== PC 20:2_20:4 ==

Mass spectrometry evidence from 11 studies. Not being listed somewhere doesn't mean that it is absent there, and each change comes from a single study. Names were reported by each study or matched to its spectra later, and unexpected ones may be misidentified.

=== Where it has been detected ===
- basal ganglia (Mus musculus)	2 studies
- cerebellum (Mus musculus)	2 studies
- cerebral cortex (Mus musculus)	2 studies
- hippocampus (Mus musculus)	2 studies
- hypothalamus (Mus musculus)	2 studies
- medulla (Mus musculus)	2 studies
- midbrain (Mus musculus)	2 studies
- olfactory bulb (Mus musculus)	2 studies
- pons (Mus musculus)	2 studies
- thalamus (Mus musculus)	2 studies
- tongue (Homo sapiens)	1 study
- HCT116 spheroids (Homo sapiens)	1 study
- HT-29 spheroids (Homo sapiens)	1 study
- aortic valve (Homo sapiens)	1 study
- small intestine (Mus musculus)	1 study
- ear skin (Mus musculus)	1 study
- heart (Mus musculus)	1 study
- liver (Mus musculus)	1 study
- liver tumor (Mus musculus)	1 study

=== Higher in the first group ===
- Spade vs wild type at 10 weeks [ear skin of mice at 10 weeks of age]: 2.1-fold (n=3)
- diabetic kidney disease vs healthy control [urine of adult human donors]: 1.6-fold (n=15)

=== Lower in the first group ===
- lauric acid-rich diet vs normal chow, both with vehicle [plasma of female mice with experimental autoimmune encephalomyelitis]: 2.6-fold (n=9)
- Spade vs wild type at 4 weeks [ear skin of mice at 4 weeks of age]: 1.8-fold (n=3)
- Alport syndrome vs diabetic kidney disease [urine of adult human donors]: 1.5-fold (n=15)